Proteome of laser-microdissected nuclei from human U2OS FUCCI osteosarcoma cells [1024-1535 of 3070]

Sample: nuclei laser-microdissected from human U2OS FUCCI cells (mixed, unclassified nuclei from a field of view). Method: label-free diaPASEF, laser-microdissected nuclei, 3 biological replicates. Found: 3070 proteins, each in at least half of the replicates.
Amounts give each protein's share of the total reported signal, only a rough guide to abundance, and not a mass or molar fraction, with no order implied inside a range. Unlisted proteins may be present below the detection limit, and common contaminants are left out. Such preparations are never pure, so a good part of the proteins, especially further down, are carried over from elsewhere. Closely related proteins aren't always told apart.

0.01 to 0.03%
Gene	Protein id	Protein
AATF	Q9NY61	Protein AATF
ACAA2	P42765	3-ketoacyl-CoA thiolase, mitochondrial
ACADM	P11310	Medium-chain specific acyl-CoA dehydrogenase, mitochondrial
ACADVL	P49748	Very long-chain specific acyl-CoA dehydrogenase, mitochondrial
ACAT1	P24752	Acetyl-CoA acetyltransferase, mitochondrial
ACAT2	Q9BWD1	Acetyl-CoA acetyltransferase, cytosolic
ACTN4	O43707	Alpha-actinin-4
ACTR2	P61160	Actin-related protein 2
ACTR3	P61158	Actin-related protein 3
ADSL	P30566	Adenylosuccinate lyase
ADSS2	P30520	Adenylosuccinate synthetase isozyme 2
AGL	P35573	Glycogen debranching enzyme
AHCTF1	Q8WYP5	Protein ELYS
AHCYL1	O43865	S-adenosylhomocysteine hydrolase-like protein 1
AKAP8	O43823	A-kinase anchor protein 8
AKR1A1	P14550	Aldo-keto reductase family 1 member A1
AKR1B1	P15121	Aldo-keto reductase family 1 member B1
ALDH3A2	P51648	Aldehyde dehydrogenase family 3 member A2
ALKBH5	Q6P6C2	RNA demethylase ALKBH5
ANLN	Q9NQW6	Anillin
ANXA7	P20073	Annexin A7
AP1B1	Q10567	AP-1 complex subunit beta-1
AP1G1	O43747	AP-1 complex subunit gamma-1
AP1M1	Q9BXS5	AP-1 complex subunit mu-1
AP2A2/AP2A1	O94973	AP-2 complex subunit alpha-2
APOBEC3B	Q9UH17	DNA dC->dU-editing enzyme APOBEC-3B
ARHGDIA	P52565	Rho GDP-dissociation inhibitor 1
ARL6IP4	Q66PJ3	ADP-ribosylation factor-like protein 6-interacting protein 4
ARPC2	O15144	Actin-related protein 2/3 complex subunit 2
ASH2L	Q9UBL3	Set1/Ash2 histone methyltransferase complex subunit ASH2
ASPH	Q12797	Aspartyl/asparaginyl beta-hydroxylase
ATP1B1	P05026	Sodium/potassium-transporting ATPase subunit beta-1
ATP5IF1	Q9UII2	ATPase inhibitor, mitochondrial
ATP5PB	P24539	ATP synthase peripheral stalk subunit b, mitochondrial
ATP5PD	O75947	ATP synthase peripheral stalk subunit d, mitochondrial
ATP6V1A	P38606	V-type proton ATPase catalytic subunit A
ATP6V1B2	P21281	V-type proton ATPase subunit B, brain isoform
ATXN2L	Q8WWM7	Ataxin-2-like protein
BANF1	O75531	Barrier-to-autointegration factor
BCAM	P50895	Basal cell adhesion molecule
BCCIP	Q9P287	BRCA2 and CDKN1A-interacting protein
BPTF	Q12830	Nucleosome-remodeling factor subunit BPTF
BRAT1	Q6PJG6	Integrator complex assembly factor BRAT1
BRD4	O60885	Bromodomain-containing protein 4
C11orf98	E9PRG8	Uncharacterized protein C11orf98
C19orf53	Q9UNZ5	Leydig cell tumor 10 kDa protein homolog
C2orf49	Q9BVC5	Ashwin
CACYBP	Q9HB71	Calcyclin-binding protein
CALD1	Q05682	Caldesmon
CALU	O43852	Calumenin
CAP1	Q01518	Adenylyl cyclase-associated protein 1
CAPN2	P17655	Calpain-2 catalytic subunit
CAPRIN1	Q14444	Caprin-1
CAPZA1	P52907	F-actin-capping protein subunit alpha-1
CAPZB	P47756	F-actin-capping protein subunit beta
CAT	P04040	Catalase
CAVIN1	Q6NZI2	Caveolae-associated protein 1
CBX2	Q14781	Chromobox protein homolog 2
CCDC12	Q8WUD4	Coiled-coil domain-containing protein 12
CCDC124	Q96CT7	Coiled-coil domain-containing protein 124
CCDC47	Q96A33	PAT complex subunit CCDC47
CCDC6	Q16204	Coiled-coil domain-containing protein 6
CCDC86	Q9H6F5	Coiled-coil domain-containing protein 86
CCN1	O00622	CCN family member 1
CCNK	O75909	Cyclin-K
CD2BP2	O95400	CD2 antigen cytoplasmic tail-binding protein 2
CDC27	P30260	Cell division cycle protein 27 homolog
CDC45	O75419	Cell division control protein 45 homolog
CDK12	Q9NYV4	Cyclin-dependent kinase 12
CDK2	P24941	Cyclin-dependent kinase 2
CDK4	P11802	Cyclin-dependent kinase 4
CDKN1A	P38936	Cyclin-dependent kinase inhibitor 1
CDKN2AIPNL	Q96HQ2	CDKN2AIP N-terminal-like protein
CETN2	P41208	Centrin-2
CFAP20	Q9Y6A4	Cilia- and flagella-associated protein 20
CFDP1	Q9UEE9	Craniofacial development protein 1
CHAF1B	Q13112	Chromatin assembly factor 1 subunit B
CHCHD3	Q9NX63	MICOS complex subunit MIC19
CHD1L	Q86WJ1	Chromodomain-helicase-DNA-binding protein 1-like
CHD8	Q9HCK8	Chromodomain-helicase-DNA-binding protein 8
CHLSN	Q9BRJ6	Protein cholesin
CHTF18	Q8WVB6	Chromosome transmission fidelity protein 18 homolog
CHTOP	Q9Y3Y2	Chromatin target of PRMT1 protein
CIT	O14578	Citron Rho-interacting kinase
CLINT1	Q14677	Clathrin interactor 1
CMAS	Q8NFW8	N-acylneuraminate cytidylyltransferase
CMPK1	P30085	UMP-CMP kinase
CNDP2	Q96KP4	Cytosolic non-specific dipeptidase
CNN2	Q99439	Calponin-2
CNP	P09543	2',3'-cyclic-nucleotide 3'-phosphodiesterase
COLGALT1	Q8NBJ5	Procollagen galactosyltransferase 1
COPG1	Q9Y678	Coatomer subunit gamma-1
COPS3	Q9UNS2	COP9 signalosome complex subunit 3
COPS4	Q9BT78	COP9 signalosome complex subunit 4
CORO1B	Q9BR76	Coronin-1B
COX4I1	P13073	Cytochrome c oxidase subunit 4 isoform 1, mitochondrial
COX5B	P10606	Cytochrome c oxidase subunit 5B, mitochondrial
COX7A2	P14406	Cytochrome c oxidase subunit 7A2, mitochondrial
CPNE3	O75131	Copine-3
CRKL	P46109	Crk-like protein
CRTAP	O75718	Cartilage-associated protein
CSDE1	O75534	Cold shock domain-containing protein E1
CSNK2A2	P19784	Casein kinase II subunit alpha'
CTBP1	Q13363	C-terminal-binding protein 1
CTDSPL2	Q05D32	CTD small phosphatase-like protein 2
CUL2	Q13617	Cullin-2
CUL4A	Q13619	Cullin-4A
CWF19L1	Q69YN2	CWF19-like protein 1
CYC1	P08574	Cytochrome c1, heme protein, mitochondrial
CYP51A1	Q16850	Lanosterol 14-alpha demethylase
CYRIB	Q9NUQ9	CYFIP-related Rac1 interactor B
DAZAP1	Q96EP5	DAZ-associated protein 1
DBN1	Q16643	Drebrin
DBR1	Q9UK59	Lariat debranching enzyme
DCAF1	Q9Y4B6	DDB1- and CUL4-associated factor 1
DDX19A	Q9NUU7	ATP-dependent RNA helicase DDX19A
DDX41	Q9UJV9	Probable ATP-dependent RNA helicase DDX41
DDX51	Q8N8A6	ATP-dependent RNA helicase DDX51
DDX6	P26196	Probable ATP-dependent RNA helicase DDX6
DHRS7	Q9Y394	Dehydrogenase/reductase SDR family member 7
DHX33	Q9H6R0	ATP-dependent RNA helicase DHX33
DHX8	Q14562	ATP-dependent RNA helicase DHX8
DIDO1	Q9BTC0	Death-inducer obliterator 1
DIMT1	Q9UNQ2	Dimethyladenosine transferase
DIS3	Q9Y2L1	Exosome complex exonuclease RRP44
DMAP1	Q9NPF5	DNA methyltransferase 1-associated protein 1
DNAJA2	O60884	DnaJ homolog subfamily A member 2
DPM1	O60762	Dolichol-phosphate mannosyltransferase subunit 1
DR1	Q01658	Protein Dr1
DRAP1	Q14919	Dr1-associated corepressor
DSP	P15924	Desmoplakin
DSTN	P60981	Destrin
DUSP3	P51452	Dual specificity protein phosphatase 3
ECHS1	P30084	Enoyl-CoA hydratase, mitochondrial
EHD1	Q9H4M9	EH domain-containing protein 1
EHMT2	Q96KQ7	Histone-lysine N-methyltransferase EHMT2
EIF2S2	P20042	Eukaryotic translation initiation factor 2 subunit 2
EIF2S3	P41091	Eukaryotic translation initiation factor 2 subunit 3
EIF3B	P55884	Eukaryotic translation initiation factor 3 subunit B
EIF3D	O15371	Eukaryotic translation initiation factor 3 subunit D
EIF3J	O75822	Eukaryotic translation initiation factor 3 subunit J
EIF3L	Q9Y262	Eukaryotic translation initiation factor 3 subunit L
EIF4G2	P78344	Eukaryotic translation initiation factor 4 gamma 2
ELAC2	Q9BQ52	Zinc phosphodiesterase ELAC protein 2
EMC8	O43402	ER membrane protein complex subunit 8
ERLIN1	O75477	Erlin-1
ESF1	Q9H501	ESF1 homolog
ETF1	P62495	Eukaryotic peptide chain release factor subunit 1
EXOSC4	Q9NPD3	Exosome complex component RRP41
FANCD2	Q9BXW9	Fanconi anemia group D2 protein
FANCI	Q9NVI1	Fanconi anemia group I protein
FARSB	Q9NSD9	Phenylalanine--tRNA ligase beta subunit
FDFT1	P37268	Squalene synthase
FDPS	P14324	Farnesyl pyrophosphate synthase
FH	P07954	Fumarate hydratase, mitochondrial
FKBP3	Q00688	Peptidyl-prolyl cis-trans isomerase FKBP3
FXR1	P51114	RNA-binding protein FXR1
GART	P22102	Trifunctional purine biosynthetic protein adenosine-3
GATAD2A	Q86YP4	Transcriptional repressor p66-alpha
GCN1	Q92616	Stalled ribosome sensor GCN1
GDI1/GDI2	P31150	Rab GDP dissociation inhibitor alpha
GDI2	P50395	Rab GDP dissociation inhibitor beta
GET3	O43681	ATPase GET3
GFPT1	Q06210	Glutamine--fructose-6-phosphate aminotransferase [isomerizing] 1
GINS2	Q9Y248	DNA replication complex GINS protein PSF2
GLO1	Q04760	Lactoylglutathione lyase
GLRX3	O76003	Glutaredoxin-3
GNAI2	P04899	Guanine nucleotide-binding protein G(i) subunit alpha-2
GOLGB1	Q14789	Golgin subfamily B member 1
GPD2	P43304	Glycerol-3-phosphate dehydrogenase, mitochondrial
GPI	P06744	Glucose-6-phosphate isomerase
GPS1	Q13098	COP9 signalosome complex subunit 1
GPX8	Q8TED1	Probable glutathione peroxidase 8
GRB2	P62993	Growth factor receptor-bound protein 2
GRHPR	Q9UBQ7	Glyoxylate reductase/hydroxypyruvate reductase
GRWD1	Q9BQ67	Glutamate-rich WD repeat-containing protein 1
GSN	P06396	Gelsolin
GSTP1	P09211	Glutathione S-transferase P
GTF2B	Q00403	Transcription initiation factor IIB
GTF3C1	Q12789	General transcription factor 3C polypeptide 1
GTF3C4	Q9UKN8	General transcription factor 3C polypeptide 4
GTF3C5	Q9Y5Q8	General transcription factor 3C polypeptide 5
HACD3	Q9P035	Very-long-chain (3R)-3-hydroxyacyl-CoA dehydratase 3
HIRIP3	Q9BW71	HIRA-interacting protein 3
HLTF	Q14527	Helicase-like transcription factor
HMG20A	Q9NP66	High mobility group protein 20A
HMGCS1	Q01581	Hydroxymethylglutaryl-CoA synthase, cytoplasmic
HMGN1	P05114	Non-histone chromosomal protein HMG-14
HMGN5	P82970	High mobility group nucleosome-binding domain-containing protein 5
HSPBP1	Q9NZL4	Hsp70-binding protein 1
IDH1	O75874	Isocitrate dehydrogenase [NADP] cytoplasmic
IFI16	Q16666	Gamma-interferon-inducible protein 16
IGF2R	P11717	Cation-independent mannose-6-phosphate receptor
IL18	Q14116	Interleukin-18
IMMT	Q16891	MICOS complex subunit MIC60
INTS1	Q8N201	Integrator complex subunit 1
INTS11	Q5TA45	Integrator complex subunit 11
INTS13	Q9NVM9	Integrator complex subunit 13
INTS7	Q9NVH2	Integrator complex subunit 7
IPO4	Q8TEX9	Importin-4
IPO5	O00410	Importin-5
IPO9	Q96P70	Importin-9
IRF2BPL	Q9H1B7	Probable E3 ubiquitin-protein ligase IRF2BPL
ISG20L2	Q9H9L3	Interferon-stimulated 20 kDa exonuclease-like 2
IWS1	Q96ST2	Protein IWS1 homolog
KDM1A	O60341	Lysine-specific histone demethylase 1A
KDM2A	Q9Y2K7	Lysine-specific demethylase 2A
KDM3B	Q7LBC6	Lysine-specific demethylase 3B
KIF11	P52732	Kinesin-like protein KIF11
KIF23	Q02241	Kinesin-like protein KIF23
KIF5B	P33176	Kinesin-1 heavy chain
KIF5C/KIF5B/KIF5A	O60282	Kinesin heavy chain isoform 5C
KIFC1	Q9BW19	Kinesin-like protein KIFC1
KNOP1	Q1ED39	Lysine-rich nucleolar protein 1
KRI1	Q8N9T8	Protein KRI1 homolog
LARP4	Q71RC2	La-related protein 4
LARP7	Q4G0J3	La-related protein 7
LAS1L	Q9Y4W2	Ribosomal biogenesis protein LAS1L
LEMD2	Q8NC56	LEM domain-containing protein 2
LEMD3	Q9Y2U8	Inner nuclear membrane protein Man1
LGALS3	P17931	Galectin-3
LLPH	Q9BRT6	Protein LLP homolog
LMF2	Q9BU23	Lipase maturation factor 2
LRPAP1	P30533	Alpha-2-macroglobulin receptor-associated protein
LSM2	Q9Y333	U6 snRNA-associated Sm-like protein LSm2
LYPLA2	O95372	Acyl-protein thioesterase 2
M6PR	P20645	Cation-dependent mannose-6-phosphate receptor
MAT2B	Q9NZL9	Methionine adenosyltransferase 2 subunit beta
MBD3	O95983	Methyl-CpG-binding domain protein 3
MBOAT7	Q96N66	Membrane-bound acylglycerophosphatidylinositol O-acyltransferase MBOAT7
MDH1	P40925	Malate dehydrogenase, cytoplasmic
MED23	Q9ULK4	Mediator of RNA polymerase II transcription subunit 23
MEPCE	Q7L2J0	7SK snRNA methylphosphate capping enzyme
MMS19	Q96T76	MMS19 nucleotide excision repair protein homolog
MOCS3	O95396	Adenylyltransferase and sulfurtransferase MOCS3
MORF4L1	Q9UBU8	Mortality factor 4-like protein 1
MORF4L2/MORF4L1	Q15014	Mortality factor 4-like protein 2
MPG	P29372	DNA-3-methyladenine glycosylase
MPHOSPH10	O00566	U3 small nucleolar ribonucleoprotein protein MPP10
MPST	P25325	3-mercaptopyruvate sulfurtransferase
MRPL47	Q9HD33	Large ribosomal subunit protein uL29m
MRPS2	Q9Y399	Small ribosomal subunit protein uS2m
MRPS28	Q9Y2Q9	Small ribosomal subunit protein bS1m
MTA1	Q13330	Metastasis-associated protein MTA1
MTCH2	Q9Y6C9	Mitochondrial carrier homolog 2
MTHFD1L	Q6UB35	Monofunctional C1-tetrahydrofolate synthase, mitochondrial
MVP	Q14764	Major vault protein
MYADM	Q96S97	Myeloid-associated differentiation marker
MYH14	Q7Z406	Myosin-14
MYOF	Q9NZM1	Myoferlin
NAB2	Q15742	NGFI-A-binding protein 2
NACC1	Q96RE7	Nucleus accumbens-associated protein 1
NAGK	Q9UJ70	N-acetyl-D-glucosamine kinase
NAP1L4	Q99733	Nucleosome assembly protein 1-like 4
NARS1	O43776	Asparagine--tRNA ligase, cytoplasmic
NBN	O60934	Nibrin
NCAPG	Q9BPX3	Condensin complex subunit 3
NCBP3	Q53F19	Nuclear cap-binding protein subunit 3
NCOA5	Q9HCD5	Nuclear receptor coactivator 5
NCOR2	Q9Y618	Nuclear receptor corepressor 2
NCSTN	Q92542	Nicastrin
NDC80	O14777	Kinetochore protein NDC80 homolog
NDUFB4	O95168	NADH dehydrogenase [ubiquinone] 1 beta subcomplex subunit 4
NDUFC2	O95298	NADH dehydrogenase [ubiquinone] 1 subunit C2
NDUFS1	P28331	NADH-ubiquinone oxidoreductase 75 kDa subunit, mitochondrial
NDUFV1	P49821	NADH dehydrogenase [ubiquinone] flavoprotein 1, mitochondrial
NEDD8	Q15843	Ubiquitin-like protein NEDD8
NELFA	Q9H3P2	Negative elongation factor A
NELFB	Q8WX92	Negative elongation factor B
NELFCD	Q8IXH7	Negative elongation factor C/D
NFATC2IP	Q8NCF5	NFATC2-interacting protein
NGDN	Q8NEJ9	Neuroguidin
NLE1	Q9NVX2	Notchless protein homolog 1
NME7	Q9Y5B8	Nucleoside diphosphate kinase homolog 7
NOL11	Q9H8H0	Nucleolar protein 11
NOL6	Q9H6R4	Nucleolar protein 6
NOMO1	Q15155	BOS complex subunit NOMO1
NOP14	P78316	Nucleolar protein 14
NOP16	Q9Y3C1	Nucleolar protein 16
NOVA1/NOVA2	P51513	RNA-binding protein Nova-1
NOVA2	Q9UNW9	RNA-binding protein Nova-2
NPLOC4	Q8TAT6	Nuclear protein localization protein 4 homolog
NRAS/KRAS	P01111	GTPase NRas
NRM	Q8IXM6	Nurim
NSDHL	Q15738	Sterol-4-alpha-carboxylate 3-dehydrogenase, decarboxylating
NSMCE2	Q96MF7	E3 SUMO-protein ligase NSE2
NUDCD2	Q8WVJ2	NudC domain-containing protein 2
NUP153	P49790	Nuclear pore complex protein Nup153
NUP210	Q8TEM1	Nuclear pore membrane glycoprotein 210
NUP214	P35658	Nuclear pore complex protein Nup214
NUP54	Q7Z3B4	Nucleoporin p54
NUSAP1	Q9BXS6	Nucleolar and spindle-associated protein 1
OAT	P04181	Ornithine aminotransferase, mitochondrial
OGDH	Q02218	2-oxoglutarate dehydrogenase complex component E1
OLA1	Q9NTK5	Obg-like ATPase 1
OPA1	O60313	Dynamin-like GTPase OPA1, mitochondrial
ORC2	Q13416	Origin recognition complex subunit 2
ORC4	O43929	Origin recognition complex subunit 4
OSBPL8	Q9BZF1	Oxysterol-binding protein-related protein 8
P4HA2	O15460	Prolyl 4-hydroxylase subunit alpha-2
PABPC4	Q13310	Polyadenylate-binding protein 4
PAF1	Q8N7H5	RNA polymerase II-associated factor 1 homolog
PALLD	Q8WX93	Palladin
PAPOLA	P51003	Poly(A) polymerase alpha
PARP2	Q9UGN5	Poly [ADP-ribose] polymerase 2
PCMT1	P22061	Protein-L-isoaspartate(D-aspartate) O-methyltransferase
PCYOX1	Q9UHG3	Prenylcysteine oxidase 1
PDAP1	Q13442	28 kDa heat- and acid-stable phosphoprotein
PDIA4	P13667	Protein disulfide-isomerase A4
PDLIM1	O00151	PDZ and LIM domain protein 1
PDLIM4	P50479	PDZ and LIM domain protein 4
PDXDC1	Q6P996	Pyridoxal-dependent decarboxylase domain-containing protein 1
PEBP1	P30086	Phosphatidylethanolamine-binding protein 1
PEF1	Q9UBV8	Peflin
PFDN1	O60925	Prefoldin subunit 1
PFDN5	Q99471	Prefoldin subunit 5
PFDN6	O15212	Prefoldin subunit 6
PGAM5	Q96HS1	Serine/threonine-protein phosphatase PGAM5, mitochondrial
PGK2	P07205	Phosphoglycerate kinase 2
PLAA	Q9Y263	Phospholipase A-2-activating protein
PLOD1	Q02809	Procollagen-lysine,2-oxoglutarate 5-dioxygenase 1
PLOD3	O60568	Multifunctional procollagen lysine hydroxylase and glycosyltransferase LH3
PML	P29590	Protein PML
PMM2	O15305	Phosphomannomutase 2
PMS2	P54278	Mismatch repair endonuclease PMS2
PNO1	Q9NRX1	RNA-binding protein PNO1
PODXL	O00592	Podocalyxin
POLA1	P09884	DNA polymerase alpha catalytic subunit
POLA2	Q14181	DNA polymerase alpha subunit B
POLDIP3	Q9BY77	Polymerase delta-interacting protein 3
POLE	Q07864	DNA polymerase epsilon catalytic subunit A
POLR1A	O95602	DNA-directed RNA polymerase I subunit RPA1
POLR1B	Q9H9Y6	DNA-directed RNA polymerase I subunit RPA2
POLR1G	O15446	DNA-directed RNA polymerase I subunit RPA34
POLR2F	P61218	DNA-directed RNA polymerases I, II, and III subunit RPABC2
POLR2K	P53803	DNA-directed RNA polymerases I, II, and III subunit RPABC4
POLR3A	O14802	DNA-directed RNA polymerase III subunit RPC1
POP1	Q99575	Ribonucleases P/MRP protein subunit POP1
PPA2	Q9H2U2	Inorganic pyrophosphatase 2, mitochondrial
PPID	Q08752	Peptidyl-prolyl cis-trans isomerase D
PPIH	O43447	Peptidyl-prolyl cis-trans isomerase H
PPP1R10	Q96QC0	Serine/threonine-protein phosphatase 1 regulatory subunit 10
PPP2R2A	P63151	Serine/threonine-protein phosphatase 2A 55 kDa regulatory subunit B alpha isoform
PPP3CA	Q08209	Protein phosphatase 3 catalytic subunit alpha
PPP4R3B	Q5MIZ7	Serine/threonine-protein phosphatase 4 regulatory subunit 3B
PREB	Q9HCU5	Guanine nucleotide-exchange factor SEC12
PRIM1	P49642	DNA primase small subunit
PRIM2	P49643	DNA primase large subunit
PRKAR2A	P13861	cAMP-dependent protein kinase type II-alpha regulatory subunit
PRKCSH	P14314	Glucosidase 2 subunit beta
PRPF4	O43172	U4/U6 small nuclear ribonucleoprotein Prp4
PSMA2	P25787	Proteasome subunit alpha type-2
PSMA3	P25788	Proteasome subunit alpha type-3
PTBP2	Q9UKA9	Polypyrimidine tract-binding protein 2
PTMS	P20962	Parathymosin
PTPN1	P18031	Tyrosine-protein phosphatase non-receptor type 1
PUS7	Q96PZ0	Pseudouridylate synthase 7 homolog
RAB5A/RAB5C/RAB5B	P20339	Ras-related protein Rab-5A
RAB6A/RAB6B	P20340	Ras-related protein Rab-6A
RAD23B	P54727	UV excision repair protein RAD23 homolog B
RAMAC	Q9BTL3	RNA guanine-N7 methyltransferase activating subunit
RANBP3	Q9H6Z4	Ran-binding protein 3
RAVER1	Q8IY67	Ribonucleoprotein PTB-binding 1
RB1	P06400	Retinoblastoma-associated protein
RBBP5	Q15291	Retinoblastoma-binding protein 5
RBBP7	Q16576	Histone-binding protein RBBP7
RBFOX3	A6NFN3	RNA binding protein fox-1 homolog 3
RBM19	Q9Y4C8	Probable RNA-binding protein 19
RBM33	Q96EV2	RNA-binding protein 33
RBM34	P42696	RNA-binding protein 34
RBM42	Q9BTD8	RNA-binding protein 42
RBM7	Q9Y580	RNA-binding protein 7
RBMXL1	Q96E39	RNA binding motif protein, X-linked-like-1
RBP1	P09455	Retinol-binding protein 1
RCOR3	Q9P2K3	REST corepressor 3
RHOG	P84095	Rho-related GTP-binding protein RhoG
RNF20	Q5VTR2	E3 ubiquitin-protein ligase BRE1A
RNF220	Q5VTB9	E3 ubiquitin-protein ligase RNF220
RNF40	O75150	E3 ubiquitin-protein ligase BRE1B
RPA3	P35244	Replication protein A 14 kDa subunit
RPF1	Q9H9Y2	Ribosome production factor 1
RPL10	P27635	Large ribosomal subunit protein uL16
RPL29	P47914	Large ribosomal subunit protein eL29
RPL7L1	Q6DKI1	Ribosomal protein uL30-like
RPRD1B	Q9NQG5	Regulation of nuclear pre-mRNA domain-containing protein 1B
RPS19BP1	Q86WX3	Active regulator of SIRT1
RPS24	P62847	Small ribosomal subunit protein eS24
RRP8	O43159	Ribosomal RNA-processing protein 8
RSF1	Q96T23	Remodeling and spacing factor 1
S100A13	Q99584	Protein S100-A13
SAAL1	Q96ER3	Protein SAAL1
SAE1	Q9UBE0	SUMO-activating enzyme subunit 1
SAMM50	Q9Y512	Sorting and assembly machinery component 50 homolog
SAP130	Q9H0E3	Histone deacetylase complex subunit SAP130
SCP2	P22307	Sterol carrier protein 2
SDAD1	Q9NVU7	Protein SDA1 homolog
SEC11A	P67812	Signal peptidase complex catalytic subunit SEC11A
SEC22B	O75396	Vesicle-trafficking protein SEC22b
SEC24C	P53992	Protein transport protein Sec24C
SEPTIN11	Q9NVA2	Septin-11
SEPTIN7	Q16181	Septin-7
SGPL1	O95470	Sphingosine-1-phosphate lyase 1
SHCBP1	Q8NEM2	SHC SH2 domain-binding protein 1
SIGMAR1	Q99720	Sigma non-opioid intracellular receptor 1
SLC1A5	Q15758	Neutral amino acid transporter B(0)
SLC25A13	Q9UJS0	Electrogenic aspartate/glutamate antiporter SLC25A13, mitochondrial
SLC35B2	Q8TB61	Adenosine 3'-phospho 5'-phosphosulfate transporter 1
SLC4A1AP	Q9BWU0	Kanadaptin
SLX9	Q9NSI2	Ribosome biogenesis protein SLX9 homolog
SMARCA2	P51531	SWI/SNF-related matrix-associated actin-dependent regulator of chromatin subfamily A member 2
SMPD4	Q9NXE4	Sphingomyelin phosphodiesterase 4
SMS	P52788	Spermine synthase
SMTN	P53814	Smoothelin
SMYD5	Q6GMV2	Protein-lysine N-trimethyltransferase SMYD5
SNAP29	O95721	Synaptosomal-associated protein 29
SNRPF	P62306	Small nuclear ribonucleoprotein F
SNX1	Q13596	Sorting nexin-1
SNX6	Q9UNH7	Sorting nexin-6
SOD1	P00441	Superoxide dismutase [Cu-Zn]
SPCS2	Q15005	Signal peptidase complex subunit 2
SPIN1	Q9Y657	Spindlin-1
SPOUT1	Q5T280	28S rRNA (uridine-N(3))-methyltransferase
SPTLC1	O15269	Serine palmitoyltransferase 1
SPTY2D1	Q68D10	Protein SPT2 homolog
SRFBP1	Q8NEF9	Serum response factor-binding protein 1
SRPRB	Q9Y5M8	Signal recognition particle receptor subunit beta
ST13	P50502	Hsc70-interacting protein
STAG1	Q8WVM7	Cohesin subunit SA-1
STAMBP	O95630	STAM-binding protein
STAU1	O95793	Double-stranded RNA-binding protein Staufen homolog 1
STRAP	Q9Y3F4	Serine-threonine kinase receptor-associated protein
STT3B	Q8TCJ2	Dolichyl-diphosphooligosaccharide--protein glycosyltransferase subunit STT3B
STUB1	Q9UNE7	E3 ubiquitin-protein ligase CHIP
SUDS3	Q9H7L9	Sin3 histone deacetylase corepressor complex component SDS3
SUGP2	Q8IX01	SURP and G-patch domain-containing protein 2
SYMPK	Q92797	Symplekin
SYNE2	Q8WXH0	Nesprin-2
TAF10	Q12962	Transcription initiation factor TFIID subunit 10
TAF2	Q6P1X5	Transcription initiation factor TFIID subunit 2
TALDO1	P37837	Transaldolase
TBCB	Q99426	Tubulin-folding cofactor B
TBCK	Q8TEA7	TBC domain-containing protein kinase-like protein
TEAD1/TEAD4	P28347	Transcriptional enhancer factor TEF-1
TECR	Q9NZ01	Very-long-chain enoyl-CoA reductase
TERF2	Q15554	Telomeric repeat-binding factor 2
TEX10	Q9NXF1	Testis-expressed protein 10
THBS1	P07996	Thrombospondin-1
THOC2	Q8NI27	THO complex subunit 2
THOC5	Q13769	THO complex subunit 5
THYN1	Q9P016	Thymocyte nuclear protein 1
TIGAR	Q9NQ88	Fructose-2,6-bisphosphatase TIGAR
TK1	P04183	Thymidine kinase, cytosolic
TMEM214	Q6NUQ4	Transmembrane protein 214
TMX2	Q9Y320	Thioredoxin-related transmembrane protein 2
TMX3	Q96JJ7	Protein disulfide-isomerase TMX3
TOMM70	O94826	Mitochondrial import receptor subunit TOM70
TONSL	Q96HA7	Tonsoku-like protein
TOR1AIP1	Q5JTV8	Torsin-1A-interacting protein 1
TPM4	P67936	Tropomyosin alpha-4 chain
TPT1	P13693	Translationally-controlled tumor protein
TPX2	Q9ULW0	Targeting protein for Xklp2
TRIM25	Q14258	E3 ubiquitin/ISG15 ligase TRIM25
TRIP12	Q14669	E3 ubiquitin-protein ligase TRIP12
TRIR	Q9BQ61	Telomerase RNA component interacting RNase
TRMT2A	Q8IZ69	tRNA (uracil-5-)-methyltransferase homolog A
TRMT6	Q9UJA5	tRNA (adenine(58)-N(1))-methyltransferase non-catalytic subunit TRM6
TSEN34	Q9BSV6	tRNA-splicing endonuclease subunit Sen34
TSR1	Q2NL82	Pre-rRNA-processing protein TSR1 homolog
TTC4	O95801	Tetratricopeptide repeat protein 4
TUBB4B/TUBB2A/TUBB2B	P68371	Tubulin beta-4B chain
TUBG1/TUBG2	P23258	Tubulin gamma-1 chain
TWF1	Q12792	Twinfilin-1
TXLNA	P40222	Alpha-taxilin
TXNRD1	Q16881	Thioredoxin reductase 1, cytoplasmic
UBE2I	P63279	SUMO-conjugating enzyme UBC9
UBE2M	P61081	NEDD8-conjugating enzyme Ubc12
UBE2V1	Q13404	Ubiquitin-conjugating enzyme E2 variant 1
UBE3A	Q05086	Ubiquitin-protein ligase E3A
UBR5	O95071	E3 ubiquitin-protein ligase UBR5
UBXN1	Q04323	UBX domain-containing protein 1
UFL1	O94874	E3 UFM1-protein ligase 1
UHRF1	Q96T88	E3 ubiquitin-protein ligase UHRF1
UPF1	Q92900	Regulator of nonsense transcripts 1
UQCRC2	P22695	Cytochrome b-c1 complex subunit 2, mitochondrial
URB1	O60287	Nucleolar pre-ribosomal-associated protein 1
URB2	Q14146	Unhealthy ribosome biogenesis protein 2 homolog
USO1	O60763	General vesicular transport factor p115
USP13	Q92995	Ubiquitin carboxyl-terminal hydrolase 13
UTP15	Q8TED0	U3 small nucleolar RNA-associated protein 15 homolog
UTP20	O75691	Small subunit processome component 20 homolog
UTP6	Q9NYH9	U3 small nucleolar RNA-associated protein 6 homolog
VAPA	Q9P0L0	Vesicle-associated membrane protein-associated protein A
VPS25	Q9BRG1	Vacuolar protein-sorting-associated protein 25
WAPL	Q7Z5K2	Wings apart-like protein homolog
WASH3P/WASH2P	C4AMC7	Putative WAS protein family homolog 3
WDR33	Q9C0J8	pre-mRNA 3' end processing protein WDR33
WDR5	P61964	WD repeat-containing protein 5
WDR74	Q6RFH5	WD repeat-containing protein 74
WDR89	Q96FK6	WD repeat-containing protein 89
WRNIP1	Q96S55	ATPase WRNIP1
WTAP	Q15007	Pre-mRNA-splicing regulator WTAP
XAB2	Q9HCS7	Pre-mRNA-splicing factor SYF1
YARS1	P54577	Tyrosine--tRNA ligase, cytoplasmic
YJU2	Q9BW85	Splicing factor YJU2
YWHAH	Q04917	14-3-3 protein eta
ZC3H4	Q9UPT8	Zinc finger CCCH domain-containing protein 4
ZC3HAV1	Q7Z2W4	Zinc finger CCCH-type antiviral protein 1
ZMPSTE24	O75844	CAAX prenyl protease 1 homolog
ZMYM3	Q14202	Zinc finger MYM-type protein 3
ZMYND8	Q9ULU4	MYND-type zinc finger-containing chromatin reader ZMYND8
ZNF346	Q9UL40	Zinc finger protein 346
ZNF512	Q96ME7	Zinc finger protein 512